## ppie, Peptidyl-prolyl cis-trans isomerase E, Danio rerio

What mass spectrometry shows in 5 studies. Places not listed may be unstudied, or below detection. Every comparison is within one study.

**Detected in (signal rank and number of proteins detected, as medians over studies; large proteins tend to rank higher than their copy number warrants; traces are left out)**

PAC2 cells [rank 1700 of 6400 (1 study)]
larval trunk [rank 2000 of 6800 (1 study)]
liver [rank 2700 of 5200 (1 study)]
embryo [rank 2300 of 3800 (1 study)]
larva [rank 3300 of 6000 (1 study)]